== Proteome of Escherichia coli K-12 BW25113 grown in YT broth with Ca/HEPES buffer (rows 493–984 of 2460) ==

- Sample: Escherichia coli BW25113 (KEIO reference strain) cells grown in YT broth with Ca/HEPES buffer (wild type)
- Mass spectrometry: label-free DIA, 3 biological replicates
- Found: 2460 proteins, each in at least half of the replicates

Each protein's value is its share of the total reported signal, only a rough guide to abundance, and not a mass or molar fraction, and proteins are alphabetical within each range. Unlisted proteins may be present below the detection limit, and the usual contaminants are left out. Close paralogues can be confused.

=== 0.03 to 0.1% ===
gene	protein name
accC	Biotin carboxylase
ahpF	Alkyl hydroperoxide reductase subunit F
bglA	6-phospho-beta-glucosidase BglA
can	Carbonic anhydrase 2
cysN	Sulfate adenylyltransferase subunit 1
darP	Dual-action ribosomal maturation protein DarP
ddpA	Probable D,D-dipeptide-binding periplasmic protein DdpA
dld	Quinone-dependent D-lactate dehydrogenase
engB	Probable GTP-binding protein EngB
fadA	3-ketoacyl-CoA thiolase FadA
fbp	Fructose-1,6-bisphosphatase class 1
frdA	Fumarate reductase flavoprotein subunit
ftsH	ATP-dependent zinc metalloprotease FtsH
glgC	Glucose-1-phosphate adenylyltransferase
glmS	Glutamine--fructose-6-phosphate aminotransferase [isomerizing]
glmU	Bifunctional protein GlmU
gpmI	2,3-bisphosphoglycerate-independent phosphoglycerate mutase
gyrB	DNA gyrase subunit B
hemX	Protein HemX
hemY	Protein HemY
hldE	Bifunctional protein HldE
ldhA	D-lactate dehydrogenase
maeA	NAD-dependent malic enzyme
minE	Cell division topological specificity factor
moaB	Molybdenum cofactor biosynthesis protein B
narH	Respiratory nitrate reductase 1 beta chain
nlpA	Lipoprotein 28
nlpD	Murein hydrolase activator NlpD
nrdB	Ribonucleoside-diphosphate reductase 1 subunit beta
nuoA	NADH-quinone oxidoreductase subunit A
nuoB	NADH-quinone oxidoreductase subunit B
pepT	Peptidase T
pheA	Bifunctional chorismate mutase/prephenate dehydratase
ppiC	Peptidyl-prolyl cis-trans isomerase C
prfB	Peptide chain release factor RF2
proQ	RNA chaperone ProQ
rbfA	30S ribosome-binding factor
rcsB	Transcriptional regulatory protein RcsB
rfbA	Glucose-1-phosphate thymidylyltransferase 1
rpmE	Large ribosomal subunit protein bL31
serC	Phosphoserine aminotransferase
trmB	tRNA (guanine-N(7)-)-methyltransferase
ushA	Protein UshA
uspG	Universal stress protein UP12
uxuA	Mannonate dehydratase
ybeL	Uncharacterized protein YbeL
ychF	Ribosome-binding ATPase YchF
ydcL	Uncharacterized lipoprotein YdcL
ydhF	Oxidoreductase YdhF
ydjY	Uncharacterized protein YdjY
yghA	Uncharacterized oxidoreductase YghA
yibF	Uncharacterized GST-like protein YibF
yibL	Uncharacterized protein YibL
yibN	Uncharacterized protein YibN
ylaC	Inner membrane protein YlaC
ynjE	Thiosulfate sulfurtransferase YnjE
zwf	Glucose-6-phosphate 1-dehydrogenase

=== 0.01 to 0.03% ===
symbol	description
aas	Bifunctional protein Aas
acpP	Acyl carrier protein
acrA	Multidrug efflux pump subunit AcrA
acrB	Multidrug efflux pump subunit AcrB
ahr	Aldehyde reductase Ahr
aidB	Putative acyl-CoA dehydrogenase AidB
allR	HTH-type transcriptional repressor AllR
ansA	L-asparaginase 1
apaG	Protein ApaG
aphA	Class B acid phosphatase
apt	Adenine phosphoribosyltransferase
araF	L-arabinose-binding periplasmic protein
argD	Acetylornithine/succinyldiaminopimelate aminotransferase
argS	Arginine--tRNA ligase
aroB	3-dehydroquinate synthase
aroC	Chorismate synthase
aroG	Phospho-2-dehydro-3-deoxyheptonate aldolase, Phe-sensitive
artP	Arginine transport ATP-binding protein ArtP
astA	Arginine N-succinyltransferase
astB	N-succinylarginine dihydrolase
astE	Succinylglutamate desuccinylase
atpF	ATP synthase subunit b
bcp	Peroxiredoxin Bcp
bfr	Bacterioferritin
bglX	Periplasmic beta-glucosidase
bsmA	Lipoprotein BsmA
btsT	Pyruvate/proton symporter BtsT
btuB	Vitamin B12 transporter BtuB
btuE	Thioredoxin/glutathione peroxidase BtuE
cbpA	Curved DNA-binding protein
chaB	Putative cation transport regulator ChaB
cheW	Chemotaxis protein CheW
chrR	Quinone reductase
cmk	Cytidylate kinase
cmoA	Carboxy-S-adenosyl-L-methionine synthase
coaA	Pantothenate kinase
codA	Cytosine deaminase
corC	Magnesium and cobalt efflux protein CorC
cpdB	2',3'-cyclic-nucleotide 2'-phosphodiesterase/3'-nucleotidase
cpxR	Transcriptional regulatory protein CpxR
cra	Catabolite repressor/activator
csgC	Curli assembly protein CsgC
csgG	Curli production assembly/transport component CsgG
csrA	Carbon storage regulator
cstA	Peptide transporter CstA
cysB	HTH-type transcriptional regulator CysB
cysE	Serine acetyltransferase
cysH	Phosphoadenosine 5'-phosphosulfate reductase
cysI	Sulfite reductase [NADPH] hemoprotein beta-component
cysJ	Sulfite reductase [NADPH] flavoprotein alpha-component
cysM	Cysteine synthase B
dacC	D-alanyl-D-alanine carboxypeptidase DacC
damX	Cell division protein DamX
dcd	dCTP deaminase
dcp	Dipeptidyl carboxypeptidase
dcrB	Inner membrane lipoprotein DcrB
dctA	Aerobic C4-dicarboxylate transport protein
dcuA	C4-dicarboxylate transporter DcuA
dcyD	D-cysteine desulfhydrase
ddlA	D-alanine--D-alanine ligase A
ddlB	D-alanine--D-alanine ligase B
def	Peptide deformylase
deoA	Thymidine phosphorylase
der	GTPase Der
dhaK	PEP-dependent dihydroxyacetone kinase, dihydroxyacetone-binding subunit DhaK
dhaL	PEP-dependent dihydroxyacetone kinase, ADP-binding subunit DhaL
dnaN	Beta sliding clamp
dppB	Dipeptide transport system permease protein DppB
dppD	Dipeptide transport ATP-binding protein DppD
dppF	Dipeptide transport ATP-binding protein DppF
dsbC	Thiol:disulfide interchange protein DsbC
dsbG	Thiol:disulfide interchange protein DsbG
dsdA	D-serine dehydratase
dtd	D-aminoacyl-tRNA deacylase
dut	Deoxyuridine 5'-triphosphate nucleotidohydrolase
dxs	1-deoxy-D-xylulose-5-phosphate synthase
emrA	Multidrug export protein EmrA
entB	Enterobactin synthase component B
era	GTPase Era
erfK	Probable L,D-transpeptidase ErfK/SrfK
eutL	Bacterial microcompartment shell protein EutL
evgA	DNA-binding transcriptional activator EvgA
fabD	Malonyl CoA-acyl carrier protein transacylase
fabY	Probable acyltransferase FabY
fadD	Long-chain-fatty-acid--CoA ligase
fadE	Acyl-coenzyme A dehydrogenase
fadH	2,4-dienoyl-CoA reductase [(2E)-enoyl-CoA-producing]
fadJ	Fatty acid oxidation complex subunit alpha
fadM	Long-chain acyl-CoA thioesterase FadM
fdhE	Protein FdhE
fdoG	Formate dehydrogenase-O major subunit
fecA	Fe(3+) dicitrate transport protein FecA
ffh	Signal recognition particle protein
fic	Probable protein adenylyltransferase Fic
fis	DNA-binding protein Fis
flgK	Flagellar hook-associated protein 1
fmt	Methionyl-tRNA formyltransferase
folA	Dihydrofolate reductase
folC	Dihydrofolate synthase/folylpolyglutamate synthase
folD	Bifunctional protein FolD
folE	GTP cyclohydrolase 1
folP	Dihydropteroate synthase
folX	Dihydroneopterin triphosphate 2'-epimerase
frmA	S-(hydroxymethyl)glutathione dehydrogenase
frmR	Transcriptional repressor FrmR
fruA	PTS system fructose-specific EIIB'BC component
fruB	Multiphosphoryl transfer protein
ftsA	Cell division protein FtsA
ftsY	Signal recognition particle receptor FtsY
fumC	Fumarate hydratase class II
galE	UDP-glucose 4-epimerase
galK	Galactokinase
garR	2-hydroxy-3-oxopropionate reductase
gatB	PTS system galactitol-specific EIIB component
gcd	Quinoprotein glucose dehydrogenase
gdhA	NADP-specific glutamate dehydrogenase
ghrA	Glyoxylate/hydroxypyruvate reductase A
glcG	Protein GlcG
glf	UDP-galactopyranose mutase
glgB	1,4-alpha-glucan branching enzyme GlgB
glgP	Glycogen phosphorylase
glk	Glucokinase
glnG	DNA-binding transcriptional regulator NtrC
glnP	Glutamine transport system permease protein GlnP
glnQ	Glutamine transport ATP-binding protein GlnQ
gloA	Lactoylglutathione lyase
glpR	Glycerol-3-phosphate regulon repressor
glpT	Glycerol-3-phosphate transporter
glpX	Fructose-1,6-bisphosphatase 1 class 2
gltB	Glutamate synthase [NADPH] large chain
gmhB	D-glycero-beta-D-manno-heptose-1,7-bisphosphate 7-phosphatase
gmk	Guanylate kinase
gnsA/gnsB	Protein GnsA
gnsB	Protein GnsB
gor	Glutathione reductase
gpr	L-glyceraldehyde 3-phosphate reductase
gpsA	Glycerol-3-phosphate dehydrogenase [NAD(P)+]
grxC	Glutaredoxin 3
grxD	Glutaredoxin 4
gshA	Glutamate--cysteine ligase
gshB	Glutathione synthetase
gsiB	Glutathione-binding protein GsiB
gstA	Glutathione S-transferase GstA
hcxB	Hydroxycarboxylate dehydrogenase B
hdeB	Acid stress chaperone HdeB
hemB	Delta-aminolevulinic acid dehydratase
hemE	Uroporphyrinogen decarboxylase
hisC	Histidinol-phosphate aminotransferase
hisD	Histidinol dehydrogenase
hisF	Imidazole glycerol phosphate synthase subunit HisF
hisG	ATP phosphoribosyltransferase
hslO	33 kDa chaperonin
hslV	ATP-dependent protease subunit HslV
htpX	Protease HtpX
hxpB	Hexitol phosphatase B
hybC	Hydrogenase-2 large chain
iadA	Isoaspartyl dipeptidase
ilvC	Ketol-acid reductoisomerase (NADP(+))
ilvE	Branched-chain-amino-acid aminotransferase
iscS	Cysteine desulfurase IscS
ispA	Farnesyl diphosphate synthase
ispF	2-C-methyl-D-erythritol 2,4-cyclodiphosphate synthase
ispG	4-hydroxy-3-methylbut-2-en-1-yl diphosphate synthase (flavodoxin)
kdgK	2-dehydro-3-deoxygluconokinase
kdgR	HTH-type transcriptional regulator KdgR
kdsB	3-deoxy-manno-octulosonate cytidylyltransferase
kdsD	Arabinose 5-phosphate isomerase KdsD
kgtP	Alpha-ketoglutarate permease
lepB	Signal peptidase I
lexA	LexA repressor
lhgD	L-2-hydroxyglutarate dehydrogenase
ligA	DNA ligase
lipA	Lipoyl synthase
lolA	Outer-membrane lipoprotein carrier protein
lpoA	Penicillin-binding protein activator LpoA
lptA	Lipopolysaccharide export system protein LptA
lptB	Lipopolysaccharide export system ATP-binding protein LptB
lptD	LPS-assembly protein LptD
lpxA	Acyl-[acyl-carrier-protein]--UDP-N-acetylglucosamine O-acyltransferase
lpxD	UDP-3-O-(3-hydroxymyristoyl)glucosamine N-acyltransferase
ltaE	Low specificity L-threonine aldolase
malK	Maltose/maltodextrin import ATP-binding protein MalK
malQ	4-alpha-glucanotransferase
manA	Mannose-6-phosphate isomerase
mdoD	Glucans biosynthesis protein D
mdoH	Glucans biosynthesis glucosyltransferase H
melA	Alpha-galactosidase
metH	Methionine synthase
metQ	D-methionine-binding lipoprotein MetQ
mgsA	Methylglyoxal synthase
miaB	tRNA-2-methylthio-N(6)-dimethylallyladenosine synthase
mlaD	Intermembrane phospholipid transport system binding protein MlaD
mnmE	tRNA modification GTPase MnmE
mnmG	tRNA uridine 5-carboxymethylaminomethyl modification enzyme MnmG
moeA	Molybdopterin molybdenumtransferase
mog	Molybdopterin adenylyltransferase
mpl	UDP-N-acetylmuramate--L-alanyl-gamma-D-glutamyl-meso-2,6-diaminoheptandioate ligase
mrp	Iron-sulfur cluster carrier protein
mscL	Large-conductance mechanosensitive channel
msrA	Peptide methionine sulfoxide reductase MsrA
mtlD	Mannitol-1-phosphate 5-dehydrogenase
mug	G/U mismatch-specific DNA glycosylase
murE	UDP-N-acetylmuramoyl-L-alanyl-D-glutamate--2,6-diaminopimelate ligase
murQ	N-acetylmuramic acid 6-phosphate etherase
nadC	Nicotinate-nucleotide pyrophosphorylase [carboxylating]
nagA	N-acetylglucosamine-6-phosphate deacetylase
nagE	PTS system N-acetylglucosamine-specific EIICBA component
nagZ	Beta-hexosaminidase
nanA	N-acetylneuraminate lyase
narI	Respiratory nitrate reductase 1 gamma chain
narK	Nitrate/nitrite antiporter NarK
narY	Respiratory nitrate reductase 2 beta chain
narZ	Respiratory nitrate reductase 2 alpha chain
ndh	Type II NADH:quinone oxidoreductase
nemA	N-ethylmaleimide reductase
nfuA	Fe/S biogenesis protein NfuA
nlpE	Lipoprotein NlpE
nrdR	Transcriptional repressor NrdR
nudC	NAD-capped RNA hydrolase NudC
nuoH	NADH-quinone oxidoreductase subunit H
nuoL	NADH-quinone oxidoreductase subunit L
nuoN	NADH-quinone oxidoreductase subunit N
nupC	Nucleoside permease NupC
nusB	Transcription antitermination protein NusB
obgE	GTPase ObgE/CgtA
oppB	Oligopeptide transport system permease protein OppB
oppC	Oligopeptide transport system permease protein OppC
oppD	Oligopeptide transport ATP-binding protein OppD
otsA	Trehalose-6-phosphate synthase
paaY	Phenylacetic acid degradation protein PaaY
panB	3-methyl-2-oxobutanoate hydroxymethyltransferase
panC	Pantothenate synthetase
panD	Aspartate 1-decarboxylase
panZ	PanD regulatory factor
parC	DNA topoisomerase 4 subunit A
pdxB	Erythronate-4-phosphate dehydrogenase
pdxI	Pyridoxine 4-dehydrogenase
pdxJ	Pyridoxine 5'-phosphate synthase
pepA	Cytosol aminopeptidase
pepP	Xaa-Pro aminopeptidase
pfkB	ATP-dependent 6-phosphofructokinase isozyme 2
pflA	Pyruvate formate-lyase 1-activating enzyme
pitA	Low-affinity inorganic phosphate transporter PitA
plsB	Glycerol-3-phosphate acyltransferase
pntA	NAD(P) transhydrogenase subunit alpha
polA	DNA polymerase I
potA	Spermidine/putrescine import ATP-binding protein PotA
ppc	Phosphoenolpyruvate carboxylase
ppiA	Peptidyl-prolyl cis-trans isomerase A
ppiD	Periplasmic chaperone PpiD
ppnN	Pyrimidine/purine nucleotide 5'-monophosphate nucleosidase
ppsR	Phosphoenolpyruvate synthase regulatory protein
prc	Tail-specific protease
prfC	Peptide chain release factor RF3
prmB	Ribosomal protein uL3 glutamine methyltransferase
proA	Gamma-glutamyl phosphate reductase
proP	Proline/betaine transporter
proXp-y	Multifunctional Ser/Thr-tRNA deacylase ProXp-y
psd	Phosphatidylserine decarboxylase proenzyme
pspA	Phage shock protein A
pstS	Phosphate-binding protein PstS
pth	Peptidyl-tRNA hydrolase
ptsG	PTS system glucose-specific EIICB component
purF	Amidophosphoribosyltransferase
purU	Formyltetrahydrofolate deformylase
putP	Sodium/proline symporter
puuC	NADP/NAD-dependent aldehyde dehydrogenase PuuC
pxpC	5-oxoprolinase subunit C
pyrD	Dihydroorotate dehydrogenase (quinone)
pyrF	Orotidine 5'-phosphate decarboxylase
qmcA	Protein QmcA
queF	NADPH-dependent 7-cyano-7-deazaguanine reductase
radA	DNA repair protein RadA
rapA	RNA polymerase-associated protein RapA
rbsK	Ribokinase
rclA	Probable pyridine nucleotide-disulfide oxidoreductase RclA
rcsF	Outer membrane lipoprotein RcsF
rdgC	Recombination-associated protein RdgC
rfbD	dTDP-4-dehydrorhamnose reductase
ribA	GTP cyclohydrolase-2
ribC	Riboflavin synthase
ribD	Riboflavin biosynthesis protein RibD
rimM	Ribosome maturation factor RimM
rimO	Ribosomal protein uS12 methylthiotransferase RimO
rimP	Ribosome maturation factor RimP
rlmI	Ribosomal RNA large subunit methyltransferase I
rluB	Ribosomal large subunit pseudouridine synthase B
rluD	Ribosomal large subunit pseudouridine synthase D
rna	Ribonuclease I
rnb	Exoribonuclease 2
rnk	Regulator of nucleoside diphosphate kinase
rnr	Ribonuclease R
rodZ	Cytoskeleton protein RodZ
roxA	Ribosomal protein uL16 3-hydroxylase
rpoS	RNA polymerase sigma factor RpoS
rpoZ	DNA-directed RNA polymerase subunit omega
rsd	Regulator of sigma D
rseB	Sigma-E factor regulatory protein RseB
rsmA	Ribosomal RNA small subunit methyltransferase A
rsmC	Ribosomal RNA small subunit methyltransferase C
rsmH	Ribosomal RNA small subunit methyltransferase H
rsuA	Ribosomal small subunit pseudouridine synthase A
secA	Protein translocase subunit SecA
secD	Protein translocase subunit SecD
secE	Protein translocase subunit SecE
secY	Protein translocase subunit SecY
selA	L-seryl-tRNA(Sec) selenium transferase
seqA	Negative modulator of initiation of replication
slt	Soluble lytic murein transglycosylase
slyA	Transcriptional regulator SlyA
smpB	SsrA-binding protein
sodC	Superoxide dismutase [Cu-Zn]
solA	N-methyl-L-tryptophan oxidase
speE	Polyamine aminopropyltransferase
spy	Periplasmic chaperone Spy
srmB	ATP-dependent RNA helicase SrmB
sufC	Probable ATP-dependent transporter SufC
surE	5'/3'-nucleotidase SurE
tar	Methyl-accepting chemotaxis protein II
tas	Protein tas
tcyN	L-cystine transport system ATP-binding protein TcyN
tehB	Tellurite methyltransferase
tesB	Acyl-CoA thioesterase 2
tldD	Metalloprotease TldD
tolC	Outer membrane protein TolC
tolR	Tol-Pal system protein TolR
topA	DNA topoisomerase 1
treB	PTS system trehalose-specific EIIBC component
treC	Trehalose-6-phosphate hydrolase
trpGD	Bifunctional protein TrpGD
tsaB	tRNA threonylcarbamoyladenosine biosynthesis protein TsaB
tsr	Methyl-accepting chemotaxis protein I
tyrB	Aromatic-amino-acid aminotransferase
ubiE	Ubiquinone/menaquinone biosynthesis C-methyltransferase UbiE
ubiF	3-demethoxyubiquinol 3-hydroxylase
ucpA	Oxidoreductase UcpA
ugpQ	Glycerophosphodiester phosphodiesterase, cytoplasmic
uvrA	UvrABC system protein A
uxuB	D-mannonate oxidoreductase
wbbI	Beta-1,6-galactofuranosyltransferase WbbI
wzzB	Chain length determinant protein
xthA	Exodeoxyribonuclease III
xylF	D-xylose-binding periplasmic protein
Y-FGCZCont00038	zz_FGCZCont0037_P13647_K2C5_HUMAN blastpHomologue_0.0
yadG	Uncharacterized ABC transporter ATP-binding protein YadG
yafV	Omega-amidase YafV
yajD	Putative HNH nuclease YajD
yajL	Protein/nucleic acid deglycase 3
ybaB	Nucleoid-associated protein YbaB
ybcJ	Putative RNA-binding protein YbcJ
ybeD	UPF0250 protein YbeD
ybgI	GTP cyclohydrolase 1 type 2 homolog
ybhB	UPF0098 protein YbhB
ybhC	Putative acyl-CoA thioester hydrolase YbhC
ybhG	UPF0194 membrane protein YbhG
ybhL	Inner membrane protein YbhL
ybiS	Probable L,D-transpeptidase YbiS
ybiT	Probable ATP-binding protein YbiT
ybiU	Uncharacterized protein YbiU
ybjQ	UPF0145 protein YbjQ
ycaO	Ribosomal protein S12 methylthiotransferase accessory factor YcaO
yccJ	Uncharacterized protein YccJ
yccU	Uncharacterized protein YccU
yceD	Large ribosomal RNA subunit accumulation protein YceD
ycgB	Uncharacterized protein YcgB
yciF	Protein YciF
yciH	Uncharacterized protein YciH
yciO	Uncharacterized protein YciO
ydcH	Uncharacterized protein YdcH
yddH	Uncharacterized protein YddH
ydfZ	Putative selenoprotein YdfZ
ydgJ	Uncharacterized oxidoreductase YdgJ
ydhQ	Protein YdhQ
ydhS	Uncharacterized protein YdhS
yeaH	UPF0229 protein YeaH
yeaY	Uncharacterized lipoprotein YeaY
yebV	Uncharacterized protein YebV
yebY	Uncharacterized protein YebY
yecA	Uncharacterized protein YecA
yecD	Isochorismatase family protein YecD
yedD	Uncharacterized lipoprotein YedD
yeeN	Probable transcriptional regulatory protein YeeN
yegS	Lipid kinase YegS
yehZ	Glycine betaine-binding protein YehZ
yfcF	Glutathione S-transferase YfcF
yfcH	Epimerase family protein YfcH
yfeX	Dye-decolorizing peroxidase YfeX
yfeY	Uncharacterized protein YfeY
yfgD	Uncharacterized protein YfgD
yfhM	Alpha-2-macroglobulin
yfiH	Purine nucleoside phosphorylase YfiH
ygaM	Uncharacterized protein YgaM
yggL	Uncharacterized protein YggL
yggN	Uncharacterized protein YggN
yggS	Pyridoxal phosphate homeostasis protein
yggT	Uncharacterized protein YggT
yggX	Probable Fe(2+)-trafficking protein
yghU	Disulfide-bond oxidoreductase YghU
ygiC	Putative acid--amine ligase YgiC
ygiF	Inorganic triphosphatase
ygiM	Uncharacterized protein YgiM
ygjR	Uncharacterized oxidoreductase YgjR
yhbW	Luciferase-like monooxygenase
yhfA	Protein YhfA
yhfG	Uncharacterized protein YhfG
yhgF	Protein YhgF
yhhW	Quercetin 2,3-dioxygenase
yhhX	Uncharacterized oxidoreductase YhhX
yhiI	Uncharacterized protein YhiI
yhjG	AsmA family protein YhjG
yhjJ	Protein YhjJ
yicC	Endoribonuclease YicC
yidA	Sugar phosphatase YidA
yidC	Membrane protein insertase YidC
yihI	Der GTPase-activating protein YihI
yihX	Alpha-D-glucose 1-phosphate phosphatase YihX
yiiM	Protein YiiM
yjbR	Uncharacterized protein YjbR
yjdJ	Uncharacterized protein YjdJ
yjgH	RutC family protein YjgH
yjgR	Uncharacterized protein YjgR
yjiA	Zinc chaperone YjiA
ynfB	UPF0482 protein YnfB
yniA	Probable ketoamine kinase YniA
yohF	Uncharacterized oxidoreductase YohF
ypfH	Esterase YpfH
yqcA	Flavodoxin YqcA
yqfB	N(4)-acetylcytidine amidohydrolase
yqhD	NADPH-dependent aldehyde reductase YqhD
yqjC	Protein YqjC
yqjE	Inner membrane protein YqjE
yqjH	NADPH-dependent ferric-chelate reductase
yrdA	Protein YrdA
ytfP	Gamma-glutamylcyclotransferase family protein YtfP
zapG	Z-ring associated protein G